## Rattus norvegicus Srpk1 (SRSF protein kinase 1) [Q4KLN3]

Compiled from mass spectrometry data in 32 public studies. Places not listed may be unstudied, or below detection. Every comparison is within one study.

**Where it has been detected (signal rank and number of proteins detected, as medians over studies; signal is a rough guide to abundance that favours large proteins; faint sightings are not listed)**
• heart primordium | no. 1000 of 7200 (1 study)
• INS-1E cells | no. 1400 of 10000 (1 study)
• primitive heart tube | no. 1600 of 7100 (1 study)
• INS-1 cells | no. 1600 of 5000 (1 study)
• RCS cells | no. 1400 of 3400 (1 study)
• testis | no. 1700 of 4400 (2 studies, 1300 to 2000)
• ovary | no. 1600 of 2400 (1 study)
• astrocytes | no. 2000 of 3700 (1 study)
• NR8383 cells | no. 2600 of 6000 (1 study)
• cortical neurons | no. 2600 of 4700 (1 study)
• PC12 cells | no. 2300 of 3600 (1 study)
• thymus | no. 2400 of 3800 (1 study)
• cardiomyocytes | no. 3000 of 5500 (1 study)
• neurointermediate lobe of pituitary | no. 3500 of 7400 (2 studies, 3100 to 3800)
• atrial cardiomyocytes | no. 2700 of 4400 (1 study)
• cultured neuronal cells | no. 3300 of 6300 (1 study)
• nucleus accumbens | no. 3300 of 5900 (2 studies, 3100 to 3500)
• spermatids | no. 2900 of 4200 (1 study)
• frontal cortex | no. 4000 of 6700 (1 study)
• spinal cord | no. 4300 of 7100 (1 study)
• hippocampus | no. 4600 of 8000 (3 studies, 3100 to 4700)
• kidney | no. 4700 of 7300 (3 studies, 3500 to 4700)
• heart | no. 4400 of 6500 (2 studies, 4200 to 4600)
• bone marrow mesenchymal stromal cells | no. 4700 of 7300 (1 study)

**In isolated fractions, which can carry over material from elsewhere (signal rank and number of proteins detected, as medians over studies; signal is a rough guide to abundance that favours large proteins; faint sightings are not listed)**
• INS-1E cells, membranes | no. 970 of 9300 (1 study)
• INS-1E cells, nucleus | no. 1200 of 9300 (1 study)
• INS-1E cells, cytoplasm | no. 1700 of 6800 (1 study)

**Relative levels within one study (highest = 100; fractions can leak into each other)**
• testis 100, kidney 21, lung 20
• fractions of INS-1E cells: nucleus 100, membranes 91, whole 61, cytoplasm 45

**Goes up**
• angiotumoroids of primary rat breast tumor cells co-cultured with adipose-derived microvascular fragments in low-attachment culture vs spheroids of rat adipose-derived microvascular fragments grown in low-attachment culture; angiotumoroid (tumor cells plus microvascular fragments) vs microvascular fragment spheroid: 2.5x (n=4)
• hearts of young Sprague-Dawley rats, males and females pooled; doxorubicin vs saline: quantified only in doxorubicin (n=6)

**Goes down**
• membrane-enriched fraction of rat L6 myoblast cell line differentiated into myotubes; 3 days of differentiation vs undifferentiated myoblasts: 1.4x (n=3)
• membrane-enriched fraction of rat L6 myoblast cell line differentiated into myotubes; 7-day myotubes vs undifferentiated myoblasts: 1.4x (n=3)

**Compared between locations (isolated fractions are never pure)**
• Rattus norvegicus INS-1E cells; cytoplasm vs total lysate: 1.7x lower (n=3)
• Rattus norvegicus INS-1E cells; nucleus vs total lysate: 1.6x higher (n=3)
• Rattus norvegicus; testis vs kidney: 4.8x higher (n=4)

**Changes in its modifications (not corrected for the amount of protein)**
• T453 and/or S455 phosphorylation (E9PTN4): differentiated rat L6 myotubes; hyperosmotic stress vs untreated: 3.1x lower (n=3)